**Oryza sativa LOC_Os03g38000 30S ribosomal protein S3, chloroplastic**

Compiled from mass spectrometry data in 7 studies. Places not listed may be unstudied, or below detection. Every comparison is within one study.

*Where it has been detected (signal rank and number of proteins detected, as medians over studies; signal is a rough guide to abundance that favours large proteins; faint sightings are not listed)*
* shoot (Oryza sativa with Rhizoctonia solani) | #97 of 4300 (1 study)
* shoot | #110 of 4300 (1 study)
* leaf | #150 of 2900 (3 studies, 120 to 160)
* leaf (Oryza sativa with Magnaporthe oryzae) | #200 of 2300 (1 study)
* anther | #210 of 1700 (1 study)
* cultured cells | #460 of 1900 (1 study)

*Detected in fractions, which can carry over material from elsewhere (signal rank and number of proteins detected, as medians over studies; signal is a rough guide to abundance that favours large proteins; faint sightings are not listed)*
* shoot, extracellular vesicles | #66 of 3900 (1 study)
* shoot, extracellular vesicles (Oryza sativa with Rhizoctonia solani) | #110 of 3300 (1 study)
* leaf sheath, plasma membrane | #90 of 1900 (1 study)
* etiolated seedling, plasma membrane | #90 of 1500 (1 study)
* leaf, plasma membrane | #130 of 2000 (1 study)